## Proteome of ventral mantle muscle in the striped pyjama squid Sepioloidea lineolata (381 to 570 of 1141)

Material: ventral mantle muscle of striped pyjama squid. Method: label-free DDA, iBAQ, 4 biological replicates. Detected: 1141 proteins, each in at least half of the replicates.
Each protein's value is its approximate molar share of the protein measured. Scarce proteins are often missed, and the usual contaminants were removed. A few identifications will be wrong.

| rank | gene or accession | name | amount (ppm) |
| --- | --- | --- | --- |
| 381 | m.22945 | ELAV-like protein 1 | 65 |
| 382 | m.24162 | Dihydrolipoyl dehydrogenase, mitochondrial | 65 |
| 383 | m.18737 | Transaldolase | 64 |
| 384 | m.23212 | Vinculin | 64 |
| 385 | m.41815 | Tensin-1 | 64 |
| 386 | m.36902 |  | 64 |
| 387 | m.16445 | Collagen-like protein 7 | 63 |
| 388 | m.29433 | Neural cell adhesion molecule 1 | 62 |
| 389 | m.50497 |  | 61 |
| 390 | TRINITY_DN40394_c0_g1_i1_frame_4_orf_1 | Calpain-5 | 61 |
| 391 | m.7685 | 40S ribosomal protein S7 | 60 |
| 392 | m.45276 | Polypyrimidine tract-binding protein 2 | 60 |
| 393 | m.8525 | NADH dehydrogenase | 59 |
| 394 | m.19206 | F-box/LRR-repeat protein 7 | 59 |
| 395 | m.20087 | Dipeptidyl peptidase 3 | 59 |
| 396 | m.18127 | Laminin subunit alpha-1 | 59 |
| 397 | m.11284 | Voltage-dependent calcium channel subunit alpha-2/delta-2 | 59 |
| 398 | m.9904 | Acyl carrier protein, mitochondrial | 59 |
| 399 | m.14787 | Xaa-Pro aminopeptidase 1 | 59 |
| 400 | m.24505 | NADH dehydrogenase | 59 |
| 401 | m.44789 | Synaptic vesicle membrane protein VAT-1 homolog-like | 58 |
| 402 | m.38970 | von Willebrand factor A domain-containing protein 7 | 58 |
| 403 | m.17735 | NADH dehydrogenase | 58 |
| 404 | m.46440 |  | 58 |
| 405 | m.42030 | Ras-related protein Rab-2 | 57 |
| 406 | m.4456 | Protocadherin-like wing polarity protein stan | 57 |
| 407 | m.37002 | Glutamate dehydrogenase, mitochondrial | 57 |
| 408 | m.30795 | 40S ribosomal protein S8 | 57 |
| 409 | m.56763 | Glycogen debranching enzyme | 56 |
| 410 | m.50507 |  | 56 |
| 411 | m.59363 | Tryptophan--tRNA ligase, cytoplasmic | 56 |
| 412 | m.31856 | Serine/arginine-rich splicing factor 7 | 56 |
| 413 | m.32411 | Alpha-aminoadipic semialdehyde synthase, mitochondrial | 55 |
| 414 | m.31744 | Tubulin beta-4B chain | 55 |
| 415 | m.49887 | Titin | 55 |
| 416 | m.50217 |  | 55 |
| 417 | m.44625 | PDZ and LIM domain protein Zasp | 55 |
| 418 | m.33328 | Fatty acid-binding protein homolog 9 | 54 |
| 419 | m.21138 |  | 54 |
| 420 | m.19794 | Cytochrome c oxidase subunit 5A, mitochondrial | 54 |
| 421 | m.18481 | Laminin subunit beta-2 | 54 |
| 422 | m.10911 | 40S ribosomal protein S15 | 54 |
| 423 | m.25824 | Transketolase | 53 |
| 424 | m.28249 | Probable methylmalonate-semialdehyde dehydrogenase | 53 |
| 425 | m.46360 | GTP-binding protein SAR1b | 52 |
| 426 | m.8175 | Ras suppressor protein 1 | 52 |
| 427 | m.39596 | Eukaryotic initiation factor 4A-II | 52 |
| 428 | m.42176 | Trimeric intracellular cation channel type B | 51 |
| 429 | m.22081 | 4-hydroxybutyrate coenzyme A transferase | 51 |
| 430 | m.9834 | Laminin subunit gamma-1 | 51 |
| 431 | m.38729 | Collagen alpha-1(IV) chain | 51 |
| 432 | m.27299 | Calumenin | 50 |
| 433 | m.48746 | Ubiquitin carboxyl-terminal hydrolase isozyme L3 | 49 |
| 434 | m.49144 | Ras-related protein Rab-5B | 49 |
| 435 | m.30159 | 2-oxoglutarate dehydrogenase, mitochondrial | 49 |
| 436 | m.44735 | Angiotensin-converting enzyme | 49 |
| 437 | m.12668 | Ganglioside GM2 activator | 49 |
| 438 | m.38693 | Myosin heavy chain, striated muscle | 49 |
| 439 | m.23108 | Calmodulin | 48 |
| 440 | m.22582 | CD63 antigen | 48 |
| 441 | m.49901 |  | 47 |
| 442 | m.50212 |  | 47 |
| 443 | m.41594 | Heat shock protein HSP 90-alpha 1 | 47 |
| 444 | m.36912 |  | 47 |
| 445 | m.34260 | Titin | 47 |
| 446 | m.34088 | F-actin-capping protein subunit alpha | 46 |
| 447 | m.23676 | Pyruvate kinase PKM | 46 |
| 448 | m.49883 | Twitchin {ECO:0000303 | 46 |
| 449 | m.47461 | Alcohol dehydrogenase class-3 | 46 |
| 450 | m.31208 | Collagen alpha-2(IV) chain | 46 |
| 451 | m.28571 | Guanine nucleotide-binding protein G(q) subunit alpha | 46 |
| 452 | m.52190 | Titin | 46 |
| 453 | m.19145 | 40S ribosomal protein S3 | 45 |
| 454 | m.53214 | Actin, cytoplasmic 1 | 45 |
| 455 | m.40821 | Electron transfer flavoprotein subunit alpha, mitochondrial | 45 |
| 456 | m.46783 | Guanine nucleotide-binding protein G(I)/G(S)/G(O) subunit gamma-12 | 45 |
| 457 | m.23852 | Heterogeneous nuclear ribonucleoproteins A2/B1 | 45 |
| 458 | m.41633 | Rho GDP-dissociation inhibitor 2 | 45 |
| 459 | m.48285 | Actin-binding Rho-activating protein | 45 |
| 460 | m.8627 | Monothiol glutaredoxin-S6 | 45 |
| 461 | m.42315 | High mobility group protein B3 | 45 |
| 462 | m.44076 | 70 kDa neurofilament protein | 44 |
| 463 | m.9274 | Phosphorylase b kinase regulatory subunit alpha, skeletal muscle isoform | 44 |
| 464 | m.5018 | NADH dehydrogenase | 44 |
| 465 | m.57109 |  | 44 |
| 466 | m.13917 | Myophilin | 43 |
| 467 | m.16258 | Sodium/potassium-transporting ATPase subunit beta-1 | 43 |
| 468 | m.39877 | Cartilage oligomeric matrix protein | 43 |
| 469 | m.16281 | PDZ and LIM domain protein 1 | 43 |
| 470 | m.33133 | 3-ketoacyl-CoA thiolase, mitochondrial | 42 |
| 471 | m.34137 | Reticulon-4 | 42 |
| 472 | m.20216 | 60S ribosomal protein L9 | 41 |
| 473 | m.14553 | Sideroflexin-2 | 41 |
| 474 | m.48290 | P-selectin | 41 |
| 475 | m.6344 | GMP reductase 2 {ECO:0000255 | 41 |
| 476 | m.23264 | Collagen alpha-1(XII) chain | 40 |
| 477 | m.39468 | 40S ribosomal protein S10 | 40 |
| 478 | m.26029 | Syntenin-1 | 40 |
| 479 | m.29105 | UMP-CMP kinase {ECO:0000255 | 40 |
| 480 | m.16108 | Transforming growth factor-beta-induced protein ig-h3 | 40 |
| 481 | m.39125 | Serine/threonine-protein phosphatase 2B catalytic subunit 2 | 40 |
| 482 | m.4654 | Elongation factor 1-gamma | 39 |
| 483 | m.23747 | Nidogen-1 | 39 |
| 484 | m.52744 | Poly(rC)-binding protein 3 | 39 |
| 485 | m.4089 | Carbonyl reductase | 39 |
| 486 | m.17290 | ADP-sugar pyrophosphatase | 38 |
| 487 | m.45011 | Protein singed | 37 |
| 488 | m.41250 | Deoxynucleoside triphosphate triphosphohydrolase SAMHD1 | 37 |
| 489 | m.26174 | Enoyl-CoA hydratase, mitochondrial | 37 |
| 490 | m.12334 | Heterogeneous nuclear ribonucleoproteins A2/B1 | 37 |
| 491 | m.14476 | Glutaredoxin-1 | 36 |
| 492 | m.50220 |  | 36 |
| 493 | m.27360 | 60S ribosomal protein L10 | 36 |
| 494 | m.10319 | Fructose-1,6-bisphosphatase isozyme 2 | 36 |
| 495 | m.9641 | Heterogeneous nuclear ribonucleoprotein A1 | 36 |
| 496 | m.12681 | 60S ribosomal protein L14 | 36 |
| 497 | m.35802 | Elongation factor 2 | 36 |
| 498 | m.47422 | Glutaredoxin-3 | 36 |
| 499 | m.44195 | Dihydrolipoyl dehydrogenase, mitochondrial | 36 |
| 500 | m.26166 | 60S ribosomal protein L4-B | 35 |
| 501 | m.20516 | Fucose mutarotase | 35 |
| 502 | m.47121 | Somatomedin-B and thrombospondin type-1 domain-containing protein | 35 |
| 503 | m.41582 | Heat shock protein HSP 90-alpha | 35 |
| 504 | m.37418 | Ubiquitin-conjugating enzyme E2 G1 | 35 |
| 505 | m.33020 | 60 kDa heat shock protein, mitochondrial | 35 |
| 506 | m.27869 | ATP-dependent 6-phosphofructokinase, platelet type {ECO:0000255 | 35 |
| 507 | m.13913 | Glycerol-3-phosphate dehydrogenase | 35 |
| 508 | m.30630 | Stress-induced-phosphoprotein 1 | 35 |
| 509 | m.16347 | Macrophage migration inhibitory factor | 34 |
| 510 | m.25454 | Hydroxyacyl-coenzyme A dehydrogenase, mitochondrial | 34 |
| 511 | m.15619 | NADH dehydrogenase | 34 |
| 512 | m.37744 | Actophorin | 34 |
| 513 | m.57495 | Phosphoglucomutase-2 | 34 |
| 514 | m.42063 | Protein FAM49B | 33 |
| 515 | m.27121 | Serine/threonine-protein phosphatase 2A 65 kDa regulatory subunit A alpha isoform | 33 |
| 516 | m.7294 | Glycogen | 33 |
| 517 | m.20218 | Succinyl-CoA ligase | 33 |
| 518 | m.15866 | Prohibitin-2 | 33 |
| 519 | m.45052 | Gelsolin-like protein 2 | 33 |
| 520 | m.10561 | Low-density lipoprotein receptor | 33 |
| 521 | m.5492 |  | 33 |
| 522 | m.6436 | 60S ribosomal protein L18 | 33 |
| 523 | m.1019 |  | 33 |
| 524 | m.14680 | 40S ribosomal protein S23 | 32 |
| 525 | m.49775 | Alpha-centractin | 32 |
| 526 | m.37312 | Myosin heavy chain, non-muscle | 32 |
| 527 | m.50491 |  | 32 |
| 528 | m.28563 | Phospholipid scramblase 1 | 32 |
| 529 | m.15725 | Voltage-dependent calcium channel subunit alpha-2/delta-2 | 32 |
| 530 | m.51310 | Acetyl-CoA acetyltransferase A, mitochondrial | 32 |
| 531 | m.219 | Transcription elongation factor B polypeptide 2 | 32 |
| 532 | m.36390 | Succinate dehydrogenase | 32 |
| 533 | m.22639 | Universal stress protein Mb2028c | 32 |
| 534 | m.32849 | 60S ribosomal protein L24 | 32 |
| 535 | m.18708 | Protein disulfide-isomerase A3 | 31 |
| 536 | m.17759 | Peptidoglycan recognition protein | 31 |
| 537 | m.28568 | 60S ribosomal protein L17 | 31 |
| 538 | m.19262 | Heterogeneous nuclear ribonucleoprotein A1 | 31 |
| 539 | m.51460 | Cytosol aminopeptidase | 31 |
| 540 | m.12965 |  | 31 |
| 541 | m.7746 | Calcineurin subunit B type 1 | 31 |
| 542 | m.31806 | Neutral protease | 31 |
| 543 | m.43914 | LIM zinc-binding domain-containing Nebulette | 30 |
| 544 | m.9110 | Mechanosensory protein 2 | 30 |
| 545 | m.33547 | Uncharacterized WD repeat-containing protein all2124 | 30 |
| 546 | m.28546 | Protein SET | 30 |
| 547 | m.32254 | Titin | 30 |
| 548 | m.19372 | Digestive cysteine proteinase 2 | 30 |
| 549 | m.47664 | Spectrin beta chain | 30 |
| 550 | m.2728 | Laminin subunit alpha-4 | 30 |
| 551 | m.61221 | NADH dehydrogenase | 30 |
| 552 | m.24086 | 60S acidic ribosomal protein P1 | 30 |
| 553 | m.10792 | NADH dehydrogenase | 30 |
| 554 | m.19982 | 60S ribosomal protein L5 | 30 |
| 555 | m.18991 | Prolyl endopeptidase {ECO:0000250 | 29 |
| 556 | m.13706 | Hydroxyacylglutathione hydrolase, mitochondrial | 29 |
| 557 | m.23579 | Peptidyl-prolyl cis-trans isomerase FKBP1A | 29 |
| 558 | m.47900 |  | 29 |
| 559 | m.45490 | Microtubule-associated protein futsch | 29 |
| 560 | m.11581 | Voltage-dependent calcium channel type D subunit alpha-1 | 29 |
| 561 | m.47229 | Talin-1 | 29 |
| 562 | m.7636 | Transcription elongation factor B polypeptide 1 | 29 |
| 563 | m.10328 | Ras-related protein Rab-10 | 29 |
| 564 | m.39453 | Peroxisome assembly factor 2 | 28 |
| 565 | m.16040 | Ras-related protein Rab-11B | 28 |
| 566 | m.19432 | 40S ribosomal protein S2 | 28 |
| 567 | m.5715 | Proto-oncogene DBL | 28 |
| 568 | m.45675 | 10 kDa heat shock protein, mitochondrial | 28 |
| 569 | m.58379 |  | 28 |
| 570 | m.46723 | Paramyosin | 28 |